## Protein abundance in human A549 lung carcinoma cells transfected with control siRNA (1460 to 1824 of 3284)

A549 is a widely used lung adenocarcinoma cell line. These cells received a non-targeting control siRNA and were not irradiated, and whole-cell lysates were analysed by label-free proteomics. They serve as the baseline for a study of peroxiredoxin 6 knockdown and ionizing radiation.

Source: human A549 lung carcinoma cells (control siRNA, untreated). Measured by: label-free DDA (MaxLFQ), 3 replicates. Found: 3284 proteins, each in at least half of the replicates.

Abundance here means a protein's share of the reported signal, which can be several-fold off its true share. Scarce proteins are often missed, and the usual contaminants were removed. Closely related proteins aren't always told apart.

rank	gene	accession	protein name	abundance (ppm)
1460	INF2	Q27J81	Inverted formin-2	77
1461	IGBP1	P78318	Immunoglobulin-binding protein 1	77
1462	DHCR7	Q9UBM7	7-dehydrocholesterol reductase	77
1463	SPPL2A	Q8TCT8	Signal peptide peptidase-like 2A	77
1464	SARS2	Q9NP81	Serine--tRNA ligase, mitochondrial	77
1465	EMC7	Q9NPA0	Endoplasmic reticulum membrane protein complex subunit 7	77
1466	NDUFA10	O95299	NADH dehydrogenase [ubiquinone] 1 alpha subcomplex subunit 10, mitochondrial	77
1467	MPHOSPH10	O00566	U3 small nucleolar ribonucleoprotein protein MPP10	77
1468	RNF213	Q63HN8	E3 ubiquitin-protein ligase RNF213	77
1469	DBNL	Q9UJU6	Drebrin-like protein	76
1470	GFM1	Q96RP9	Elongation factor G, mitochondrial	76
1471	MRPS15	P82914	Small ribosomal subunit protein uS15m	76
1472	SNX3	O60493	Sorting nexin-3	76
1473	UBE2A	P49459	Ubiquitin-conjugating enzyme E2 A	76
1474	TOLLIP	Q9H0E2	Toll-interacting protein	76
1475	SUCLG2	Q96I99	Succinate--CoA ligase [GDP-forming] subunit beta, mitochondrial	76
1476	CLUH	O75153	Clustered mitochondria protein homolog	76
1477	ESYT1	Q9BSJ8	Extended synaptotagmin-1	76
1478	SNW1	Q13573	SNW domain-containing protein 1	76
1479	PRAF2	O60831	PRA1 family protein 2	76
1480	OGDH	Q02218	2-oxoglutarate dehydrogenase complex component E1	76
1481	MBOAT7	Q96N66	Membrane-bound acylglycerophosphatidylinositol O-acyltransferase MBOAT7	75
1482	LMCD1	Q9NZU5	LIM and cysteine-rich domains protein 1	75
1483	FERMT2	Q96AC1	Fermitin family homolog 2	75
1484	RALY	Q9UKM9	RNA-binding protein Raly	75
1485	UNC45A	Q9H3U1	Protein unc-45 homolog A	75
1486	METAP1	P53582	Methionine aminopeptidase 1	75
1487	AP2M1	Q96CW1	AP-2 complex subunit mu	75
1488	CTBP2	P56545	C-terminal-binding protein 2	75
1489	CCDC6	Q16204	Coiled-coil domain-containing protein 6	75
1490	PPIE	Q9UNP9	Peptidyl-prolyl cis-trans isomerase E	75
1491	NOMO3	P69849	BOS complex subunit NOMO3	75
1492	SCARB2	Q14108	Lysosome membrane protein 2	74
1493	SF3A1	Q15459	Splicing factor 3A subunit 1	74
1494	ADPGK	Q9BRR6	ADP-dependent glucokinase	74
1495	BAZ1B	Q9UIG0	Tyrosine-protein kinase BAZ1B	74
1496	TPD52L1	Q16890	Tumor protein D53	74
1497	SAMM50	Q9Y512	Sorting and assembly machinery component 50 homolog	74
1498	AGTRAP	Q6RW13	Type-1 angiotensin II receptor-associated protein	74
1499	P4HA1	P13674	Prolyl 4-hydroxylase subunit alpha-1	74
1500	AHCYL1	O43865	S-adenosylhomocysteine hydrolase-like protein 1	74
1501	CHLSN	Q9BRJ6	Protein cholesin	74
1502	SYAP1	Q96A49	Synapse-associated protein 1	74
1503	SKIC8	Q9GZS3	Superkiller complex protein 8	74
1504	SMAD3	P84022	Mothers against decapentaplegic homolog 3	74
1505	PTPN11	Q06124	Tyrosine-protein phosphatase non-receptor type 11	74
1506	BUD31	P41223	Protein BUD31 homolog	74
1507	ITGB5	P18084	Integrin beta-5	73
1508	DNM2	P50570	Dynamin-2	73
1509	ILK	Q13418	Scaffold protein ILK	73
1510	EPS8L2	Q9H6S3	Epidermal growth factor receptor kinase substrate 8-like protein 2	73
1511	COPS8	Q99627	COP9 signalosome complex subunit 8	73
1512	PDHA1	P08559	Pyruvate dehydrogenase E1 component subunit alpha, somatic form, mitochondrial	73
1513	PGP	A6NDG6	Glycerol-3-phosphate phosphatase	73
1514	CPPED1	Q9BRF8	Serine/threonine-protein phosphatase CPPED1	73
1515	NUBP2	Q9Y5Y2	Cytosolic Fe-S cluster assembly factor NUBP2	73
1516	SNX5	Q9Y5X3	Sorting nexin-5	72
1517	SDSL	Q96GA7	Serine dehydratase-like	72
1518	CBX1	P83916	Chromobox protein homolog 1	72
1519	MSH2	P43246	DNA mismatch repair protein Msh2	72
1520	ARFGEF2	Q9Y6D5	Brefeldin A-inhibited guanine nucleotide-exchange protein 2	72
1521	DARS2	Q6PI48	Aspartate--tRNA ligase, mitochondrial	72
1522	FN3KRP	Q9HA64	Ketosamine-3-kinase	72
1523	ARPC5L	Q9BPX5	Actin-related protein 2/3 complex subunit 5-like protein	72
1524	RBBP9	O75884	Serine hydrolase RBBP9	72
1525	HMOX2	P30519	Heme oxygenase 2	72
1526	RCC1	P18754	Regulator of chromosome condensation	72
1527	SNX2	O60749	Sorting nexin-2	72
1528	PGM2L1	Q6PCE3	Glucose 1,6-bisphosphate synthase	72
1529	AKT1S1	Q96B36	Proline-rich AKT1 substrate 1	72
1530	NAT10	Q9H0A0	RNA cytidine acetyltransferase	71
1531	TSPAN6	O43657	Tetraspanin-6	71
1532	COPE	O14579	Coatomer subunit epsilon	71
1533	TPP1	O14773	Tripeptidyl-peptidase 1	71
1534	ENAH	Q8N8S7	Protein enabled homolog	71
1535	TOR1AIP1	Q5JTV8	Torsin-1A-interacting protein 1	71
1536	TBL2	Q9Y4P3	Transducin beta-like protein 2	71
1537	ACAD9	Q9H845	Complex I assembly factor ACAD9, mitochondrial	71
1538	RDH11	Q8TC12	Retinol dehydrogenase 11	71
1539	FLYWCH2	Q96CP2	FLYWCH family member 2	71
1540	RHOG	P84095	Rho-related GTP-binding protein RhoG	71
1541	IGFBP4	P22692	Insulin-like growth factor-binding protein 4	71
1542	MRPL39	Q9NYK5	Large ribosomal subunit protein mL39	71
1543	FLOT2	Q14254	Flotillin-2	71
1544	MPRIP	Q6WCQ1	Myosin phosphatase Rho-interacting protein	71
1545	MAVS	Q7Z434	Mitochondrial antiviral-signaling protein	70
1546	NRAS	P01111	GTPase NRas	70
1547	NUDT19	A8MXV4	Acyl-coenzyme A diphosphatase NUDT19	70
1548	MID1	O15344	E3 ubiquitin-protein ligase Midline-1	70
1549	PTPN12	Q05209	Tyrosine-protein phosphatase non-receptor type 12	70
1550	SDF4	Q9BRK5	45 kDa calcium-binding protein	70
1551	EIF2AK2	P19525	Interferon-induced, double-stranded RNA-activated protein kinase	70
1552	EIF2A	Q9BY44	Eukaryotic translation initiation factor 2A	70
1553	PLS1	Q14651	Plastin-1	70
1554	MRPL50	Q8N5N7	Large ribosomal subunit protein mL50	70
1555	PSMD14	O00487	26S proteasome non-ATPase regulatory subunit 14	70
1556	PES1	O00541	Pescadillo homolog	70
1557	PFDN4	Q9NQP4	Prefoldin subunit 4	70
1558	GTPBP4	Q9BZE4	GTP-binding protein 4	70
1559	VMP1	Q96GC9	Vacuole membrane protein 1	69
1560	COA6	Q5JTJ3	Cytochrome c oxidase assembly factor 6 homolog	69
1561	LBR	Q14739	Delta(14)-sterol reductase LBR	69
1562	NCLN	Q969V3	BOS complex subunit NCLN	69
1563	DKC1	O60832	H/ACA ribonucleoprotein complex subunit DKC1	69
1564	U2SURP	O15042	U2 snRNP-associated SURP motif-containing protein	69
1565	OSBP	P22059	Oxysterol-binding protein 1	69
1566	SMYD5	Q6GMV2	Protein-lysine N-trimethyltransferase SMYD5	69
1567	SPECC1	Q5M775	Cytospin-B	69
1568	ANKFY1	Q9P2R3	Rabankyrin-5	68
1569	BRIX1	Q8TDN6	Ribosome biogenesis protein BRX1 homolog	68
1570	ADISSP	Q9GZN8	Adipose-secreted signaling protein	68
1571	SLC25A1	P53007	Tricarboxylate transport protein, mitochondrial	68
1572	SAP18	O00422	Histone deacetylase complex subunit SAP18	68
1573	COPS4	Q9BT78	COP9 signalosome complex subunit 4	68
1574	PRKAR2A	P13861	cAMP-dependent protein kinase type II-alpha regulatory subunit	68
1575	ABHD12	Q8N2K0	Lysophosphatidylserine lipase ABHD12	68
1576	CLIP1	P30622	CAP-Gly domain-containing linker protein 1	68
1577	GNPNAT1	Q96EK6	Glucosamine 6-phosphate N-acetyltransferase	68
1578	COPG2	Q9UBF2	Coatomer subunit gamma-2	68
1579	GNS	P15586	N-acetylglucosamine-6-sulfatase	68
1580	NUP133	Q8WUM0	Nuclear pore complex protein Nup133	68
1581	FIS1	Q9Y3D6	Mitochondrial fission 1 protein	67
1582	ENO2	P09104	Gamma-enolase	67
1583	DFFA	O00273	DNA fragmentation factor subunit alpha	67
1584	ELAC2	Q9BQ52	Zinc phosphodiesterase ELAC protein 2	67
1585	LSM12	Q3MHD2	Protein LSM12	67
1586	NFS1	Q9Y697	Cysteine desulfurase	67
1587	RAI14	Q9P0K7	Ankycorbin	67
1588	COX7A2L	O14548	Cytochrome c oxidase subunit 7A2-like, mitochondrial	67
1589	DPM1	O60762	Dolichol-phosphate mannosyltransferase subunit 1	67
1590	SMN1	Q16637	Survival motor neuron protein	67
1591	CD81	P60033	CD81 antigen	67
1592	NPC1	O15118	NPC intracellular cholesterol transporter 1	67
1593	RPL7L1	Q6DKI1	Ribosomal protein uL30-like	67
1594	NTPCR	Q9BSD7	Cancer-related nucleoside-triphosphatase	67
1595	EPS15	P42566	Epidermal growth factor receptor substrate 15	67
1596	PELP1	Q8IZL8	Proline-, glutamic acid- and leucine-rich protein 1	67
1597	TNKS1BP1	Q9C0C2	182 kDa tankyrase-1-binding protein	66
1598	PAK4	O96013	Serine/threonine-protein kinase PAK 4	66
1599	USO1	O60763	General vesicular transport factor p115	66
1600	PPP6C	O00743	Serine/threonine-protein phosphatase 6 catalytic subunit	66
1601	RALA	P11233	Ras-related protein Ral-A	66
1602	FKBP9	O95302	Peptidyl-prolyl cis-trans isomerase FKBP9	66
1603	PQBP1	O60828	Polyglutamine-binding protein 1	66
1604	ZNF207	O43670	BUB3-interacting and GLEBS motif-containing protein ZNF207	66
1605	PVR	P15151	Poliovirus receptor	66
1606	SPTLC1	O15269	Serine palmitoyltransferase 1	66
1607	F11R	Q9Y624	Junctional adhesion molecule A	66
1608	DDAH1	O94760	N(G),N(G)-dimethylarginine dimethylaminohydrolase 1	66
1609	ATXN10	Q9UBB4	Ataxin-10	66
1610	RDH14	Q9HBH5	Retinol dehydrogenase 14	66
1611	LUC7L3	O95232	Luc7-like protein 3	65
1612	MLEC	Q14165	Malectin	65
1613	BRK1	Q8WUW1	Protein BRICK1	65
1614	NUFIP2	Q7Z417	FMR1-interacting protein NUFIP2	65
1615	CEBPB	P17676	CCAAT/enhancer-binding protein beta	65
1616	PPP2R2A	P63151	Serine/threonine-protein phosphatase 2A 55 kDa regulatory subunit B alpha isoform	65
1617	WDR77	Q9BQA1	Methylosome protein WDR77	65
1618	NCBP1	Q09161	Nuclear cap-binding protein subunit 1	65
1619	SH3KBP1	Q96B97	SH3 domain-containing kinase-binding protein 1	65
1620	CPNE1	Q99829	Copine-1	65
1621	FAM107B	Q9H098	Protein FAM107B	65
1622	ETHE1	O95571	Persulfide dioxygenase ETHE1, mitochondrial	65
1623	LRRFIP1	Q32MZ4	Leucine-rich repeat flightless-interacting protein 1	65
1624	NDUFA7	O95182	NADH dehydrogenase [ubiquinone] 1 alpha subcomplex subunit 7	65
1625	HCFC1	P51610	Host cell factor 1	65
1626	MTX2	O75431	Metaxin-2	65
1627	PTCD3	Q96EY7	Small ribosomal subunit protein mS39	65
1628	IST1	P53990	IST1 homolog	64
1629	FTSJ3	Q8IY81	pre-rRNA 2'-O-ribose RNA methyltransferase FTSJ3	64
1630	DTD1	Q8TEA8	D-aminoacyl-tRNA deacylase 1	64
1631	CORO1B	Q9BR76	Coronin-1B	64
1632	EMC1	Q8N766	ER membrane protein complex subunit 1	64
1633	CAVIN3	Q969G5	Caveolae-associated protein 3	64
1634	SRSF11	Q05519	Serine/arginine-rich splicing factor 11	64
1635	FAM3C	Q92520	Protein FAM3C	64
1636	CAP2	P40123	Adenylyl cyclase-associated protein 2	64
1637	PC	P11498	Pyruvate carboxylase, mitochondrial	64
1638	MRPS7	Q9Y2R9	Small ribosomal subunit protein uS7m	64
1639	CRK	P46108	Adapter molecule crk	64
1640	SNRNP40	Q96DI7	U5 small nuclear ribonucleoprotein 40 kDa protein	64
1641	PPME1	Q9Y570	Protein phosphatase methylesterase 1	63
1642	NLRP2	Q9NX02	NACHT, LRR and PYD domains-containing protein 2	63
1643	GALE	Q14376	UDP-glucose 4-epimerase	63
1644	VPS4B	O75351	Vacuolar protein sorting-associated protein 4B	63
1645	MTHFD1L	Q6UB35	Monofunctional C1-tetrahydrofolate synthase, mitochondrial	63
1646	SEC62	Q99442	Translocation protein SEC62	63
1647	AP1M1	Q9BXS5	AP-1 complex subunit mu-1	63
1648	DDX42	Q86XP3	ATP-dependent RNA helicase DDX42	63
1649	FAHD1	Q6P587	Oxaloacetate tautomerase FAHD1, mitochondrial	63
1650	ADAM10	O14672	Disintegrin and metalloproteinase domain-containing protein 10	63
1651	HK1	P19367	Hexokinase-1	63
1652	PRPF4	O43172	U4/U6 small nuclear ribonucleoprotein Prp4	63
1653	NDUFS6	O75380	NADH dehydrogenase [ubiquinone] iron-sulfur protein 6, mitochondrial	62
1654	NUCB2	P80303	Nucleobindin-2	62
1655	POLR2E	P19388	DNA-directed RNA polymerases I, II, and III subunit RPABC1	62
1656	PDCL3	Q9H2J4	Phosducin-like protein 3	62
1657	ATP6V1H	Q9UI12	V-type proton ATPase subunit H	62
1658	BZW2	Q9Y6E2	eIF5-mimic protein 1	62
1659	SART3	Q15020	Spliceosome associated factor 3, U4/U6 recycling protein	62
1660	PALLD	Q8WX93	Palladin	62
1661	SMC1A	Q14683	Structural maintenance of chromosomes protein 1A	62
1662	TIAL1	Q01085	Nucleolysin TIAR	62
1663	NDUFB8	O95169	NADH dehydrogenase [ubiquinone] 1 beta subcomplex subunit 8, mitochondrial	62
1664	RFC3	P40938	Replication factor C subunit 3	62
1665	RAD50	Q92878	DNA repair protein RAD50	62
1666	TRIM25	Q14258	E3 ubiquitin/ISG15 ligase TRIM25	62
1667	MRPL47	Q9HD33	Large ribosomal subunit protein uL29m	62
1668	RPA1	P27694	Replication protein A 70 kDa DNA-binding subunit	61
1669	GNAI3	P08754	Guanine nucleotide-binding protein G(i) subunit alpha-3	61
1670	NUP62	P37198	Nuclear pore glycoprotein p62	61
1671	RANBP3	Q9H6Z4	Ran-binding protein 3	61
1672	PRPF31	Q8WWY3	U4/U6 small nuclear ribonucleoprotein Prp31	61
1673	FLII	Q13045	Protein flightless-1 homolog	61
1674	MFF	Q9GZY8	Mitochondrial fission factor	61
1675	DDX18	Q9NVP1	ATP-dependent RNA helicase DDX18	61
1676	UQCR10	Q9UDW1	Cytochrome b-c1 complex subunit 9	61
1677	B3GAT3	O94766	Galactosylgalactosylxylosylprotein 3-beta-glucuronosyltransferase 3	61
1678	LXN	Q9BS40	Latexin	61
1679	RPE	Q96AT9	Ribulose-phosphate 3-epimerase	61
1680	RFK	Q969G6	Riboflavin kinase	61
1681	DAP3	P51398	Small ribosomal subunit protein mS29	61
1682	TBCE	Q15813	Tubulin-specific chaperone E	60
1683	PITPNB	P48739	Phosphatidylinositol transfer protein beta isoform	60
1684	ATL3	Q6DD88	Atlastin-3	60
1685	FAM98A	Q8NCA5	Protein FAM98A	60
1686	IDH3B	O43837	Isocitrate dehydrogenase [NAD] subunit beta, mitochondrial	60
1687	AAGAB	Q6PD74	Alpha- and gamma-adaptin-binding protein p34	60
1688	HIBADH	P31937	3-hydroxyisobutyrate dehydrogenase, mitochondrial	60
1689	KRR1	Q13601	KRR1 small subunit processome component homolog	59
1690	ADSL	P30566	Adenylosuccinate lyase	59
1691	DAD1	P61803	Dolichyl-diphosphooligosaccharide--protein glycosyltransferase subunit DAD1	59
1692	SLTM	Q9NWH9	SAFB-like transcription modulator	59
1693	TACC2	O95359	Transforming acidic coiled-coil-containing protein 2	59
1694	SEPHS1	P49903	Selenide, water dikinase 1	59
1695	RBM42	Q9BTD8	RNA-binding protein 42	59
1696	CLPX	O76031	ATP-dependent clpX-like chaperone, mitochondrial	59
1697	ERLIN1	O75477	Erlin-1	59
1698	USP9X	Q93008	Ubiquitin carboxyl-terminal hydrolase 9X	59
1699	CUL4B	Q13620	Cullin-4B	59
1700	RBX1	P62877	E3 ubiquitin-protein ligase RBX1	59
1701	EMC2	Q15006	ER membrane protein complex subunit 2	59
1702	ZNF326	Q5BKZ1	DBIRD complex subunit ZNF326	59
1703	RAB35	Q15286	Ras-related protein Rab-35	58
1704	WDR43	Q15061	WD repeat-containing protein 43	58
1705	NDUFB4	O95168	NADH dehydrogenase [ubiquinone] 1 beta subcomplex subunit 4	58
1706	CCAR1	Q8IX12	Cell division cycle and apoptosis regulator protein 1	58
1707	DDX23	Q9BUQ8	Probable ATP-dependent RNA helicase DDX23	58
1708	MAGT1	Q9H0U3	Dolichyl-diphosphooligosaccharide--protein glycosyltransferase subunit MAGT1	58
1709	IMPA1	P29218	Inositol monophosphatase 1	58
1710	HMGN2	P05204	Non-histone chromosomal protein HMG-17	58
1711	DERL1	Q9BUN8	Derlin-1	58
1712	MRPL58	Q14197	Large ribosomal subunit protein mL62	58
1713	TACO1	Q9BSH4	Translational activator of cytochrome c oxidase 1	58
1714	PPP5C	P53041	Serine/threonine-protein phosphatase 5	58
1715	PTTG1IP	P53801	Pituitary tumor-transforming gene 1 protein-interacting protein	58
1716	TK1	P04183	Thymidine kinase, cytosolic	58
1717	ITGA5	P08648	Integrin alpha-5	58
1718	ACOT13	Q9NPJ3	Acyl-coenzyme A thioesterase 13	58
1719	CHERP	Q8IWX8	Calcium homeostasis endoplasmic reticulum protein	58
1720	GPX8	Q8TED1	Probable glutathione peroxidase 8	58
1721	PAIP1	Q9H074	Polyadenylate-binding protein-interacting protein 1	58
1722	RPAP3	Q9H6T3	RNA polymerase II-associated protein 3	57
1723	PNPT1	Q8TCS8	Polyribonucleotide nucleotidyltransferase 1, mitochondrial	57
1724	AIP	O00170	AH receptor-interacting protein	57
1725	HSBP1	O75506	Heat shock factor-binding protein 1	57
1726	PLOD1	Q02809	Procollagen-lysine,2-oxoglutarate 5-dioxygenase 1	57
1727	HDDC2	Q7Z4H3	5'-deoxynucleotidase HDDC2	57
1728	CAT	P04040	Catalase	57
1729	MAP2K2	P36507	Dual specificity mitogen-activated protein kinase kinase 2	57
1730	TUBA1B	P68363	Tubulin alpha-1B chain	57
1731	COLGALT1	Q8NBJ5	Procollagen galactosyltransferase 1	57
1732	LSM8	O95777	U6 snRNA-associated Sm-like protein LSm8	57
1733	GPD1L	Q8N335	Glycerol-3-phosphate dehydrogenase 1-like protein	57
1734	CTNNA2	P26232	Catenin alpha-2	57
1735	SMC2	O95347	Structural maintenance of chromosomes protein 2	57
1736	HCCS	P53701	Holocytochrome c-type synthase	57
1737	POLR2B	P30876	DNA-directed RNA polymerase II subunit RPB2	57
1738	FAH	P16930	Fumarylacetoacetase	57
1739	AGMAT	Q9BSE5	Guanidino acid hydrolase, mitochondrial	57
1740	HMGA2	P52926	High mobility group protein HMGI-C	57
1741	EXOSC6	Q5RKV6	Exosome complex component MTR3	57
1742	USP10	Q14694	Ubiquitin carboxyl-terminal hydrolase 10	57
1743	NDUFA9	Q16795	NADH dehydrogenase [ubiquinone] 1 alpha subcomplex subunit 9, mitochondrial	57
1744	YKT6	O15498	Synaptobrevin homolog YKT6	56
1745	CTU2	Q2VPK5	Cytoplasmic tRNA 2-thiolation protein 2	56
1746	ATP6V1E1	P36543	V-type proton ATPase subunit E 1	56
1747	NME4	O00746	Nucleoside diphosphate kinase, mitochondrial	56
1748	PTK2	Q05397	Focal adhesion kinase 1	56
1749	AAAS	Q9NRG9	Aladin	56
1750	ACTL6A	O96019	Actin-like protein 6A	56
1751	MTX1	Q13505	Metaxin-1	56
1752	PBDC1	Q9BVG4	Protein PBDC1	56
1753	CETN2	P41208	Centrin-2	56
1754	PXN	P49023	Paxillin	56
1755	PRKRA	O75569	Interferon-inducible double-stranded RNA-dependent protein kinase activator A	56
1756	SLC38A2	Q96QD8	Sodium-coupled neutral amino acid symporter 2	56
1757	LSM1	O15116	U6 snRNA-associated Sm-like protein LSm1	56
1758	PNO1	Q9NRX1	RNA-binding protein PNO1	56
1759	RAB34	Q9BZG1	Ras-related protein Rab-34	56
1760	NENF	Q9UMX5	Neudesin	55
1761	BAG6	P46379	Large proline-rich protein BAG6	55
1762	POLR2C	P19387	DNA-directed RNA polymerase II subunit RPB3	55
1763	CARS1	P49589	Cysteine--tRNA ligase, cytoplasmic	55
1764	ZC3H15	Q8WU90	Zinc finger CCCH domain-containing protein 15	55
1765	EIF4A2	Q14240	Eukaryotic initiation factor 4A-II	55
1766	TES	Q9UGI8	Testin	55
1767	GRWD1	Q9BQ67	Glutamate-rich WD repeat-containing protein 1	55
1768	SH3GLB1	Q9Y371	Endophilin-B1	55
1769	SORD	Q00796	Sorbitol dehydrogenase	55
1770	NDUFAF2	Q8N183	NADH dehydrogenase [ubiquinone] 1 alpha subcomplex assembly factor 2	55
1771	SPATS2L	Q9NUQ6	SPATS2-like protein	55
1772	PIP4K2C	Q8TBX8	Phosphatidylinositol 5-phosphate 4-kinase type-2 gamma	55
1773	PPP1R12A	O14974	Protein phosphatase 1 regulatory subunit 12A	55
1774	STAM2	O75886	Signal transducing adapter molecule 2	55
1775	ALDH16A1	Q8IZ83	Aldehyde dehydrogenase family 16 member A1	55
1776	MYCBP	Q99417	c-Myc-binding protein	55
1777	NIP7	Q9Y221	60S ribosome subunit biogenesis protein NIP7 homolog	55
1778	FTH1	P02794	Ferritin heavy chain	54
1779	HNRNPH2	P55795	Heterogeneous nuclear ribonucleoprotein H2	54
1780	ANXA8L1	Q5VT79	Annexin A8-like protein 1	54
1781	TUBG1	P23258	Tubulin gamma-1 chain	54
1782	VPS4A	Q9UN37	Vacuolar protein sorting-associated protein 4A	54
1783	RPS6KA3	P51812	Ribosomal protein S6 kinase alpha-3	54
1784	SUCLA2	Q9P2R7	Succinate--CoA ligase [ADP-forming] subunit beta, mitochondrial	54
1785	ADA	P00813	Adenosine deaminase	54
1786	EXOSC4	Q9NPD3	Exosome complex component RRP41	54
1787	AP1S1	P61966	AP-1 complex subunit sigma-1A	54
1788	C12orf57	Q99622	Protein C10	54
1789	ERGIC3	Q9Y282	Endoplasmic reticulum-Golgi intermediate compartment protein 3	54
1790	DDX27	Q96GQ7	Probable ATP-dependent RNA helicase DDX27	54
1791	YLPM1	P49750	YLP motif-containing protein 1	54
1792	SRPRA	P08240	Signal recognition particle receptor subunit alpha	54
1793	GFUS	Q13630	GDP-L-fucose synthase	54
1794	CENPV	Q7Z7K6	Centromere protein V	54
1795	MEMO1	Q9Y316	Protein MEMO1	54
1796	MRPL53	Q96EL3	Large ribosomal subunit protein mL53	53
1797	ENSA	O43768	Alpha-endosulfine	53
1798	LSS	P48449	Lanosterol synthase	53
1799	EFL1	Q7Z2Z2	Elongation factor-like GTPase 1	53
1800	SON	P18583	Protein SON	53
1801	SUPT4H1	P63272	Transcription elongation factor SPT4	53
1802	GOSR1	O95249	Golgi SNAP receptor complex member 1	53
1803	SMAP1	Q8IYB5	Stromal membrane-associated protein 1	53
1804	DLAT	P10515	Dihydrolipoyllysine-residue acetyltransferase component of pyruvate dehydrogenase complex, mitochondrial	53
1805	EDC4	Q6P2E9	Enhancer of mRNA-decapping protein 4	53
1806	ATP5F1E	P56381	ATP synthase F(1) complex subunit epsilon, mitochondrial	53
1807	EPN1	Q9Y6I3	Epsin-1	53
1808	ATP6V1C1	P21283	V-type proton ATPase subunit C 1	53
1809	NUP88	Q99567	Nuclear pore complex protein Nup88	53
1810	COPS5	Q92905	COP9 signalosome complex subunit 5	53
1811	FBXO22	Q8NEZ5	F-box only protein 22	53
1812	PAPSS1	O43252	Bifunctional 3'-phosphoadenosine 5'-phosphosulfate synthase 1	53
1813	AP2A2	O94973	AP-2 complex subunit alpha-2	53
1814	IGF2R	P11717	Cation-independent mannose-6-phosphate receptor	53
1815	PARVA	Q9NVD7	Alpha-parvin	53
1816	NDUFS5	O43920	NADH dehydrogenase [ubiquinone] iron-sulfur protein 5	53
1817	ARL8A	Q96BM9	ADP-ribosylation factor-like protein 8A	52
1818	TMED5	Q9Y3A6	Transmembrane emp24 domain-containing protein 5	52
1819	QDPR	P09417	Dihydropteridine reductase	52
1820	TATDN1	Q6P1N9	Deoxyribonuclease TATDN1	52
1821	ZFR	Q96KR1	Zinc finger RNA-binding protein	52
1822	RAD23A	P54725	UV excision repair protein RAD23 homolog A	52
1823	POLR1C	O15160	DNA-directed RNA polymerases I and III subunit RPAC1	52
1824	LUC7L	Q9NQ29	Putative RNA-binding protein Luc7-like 1	52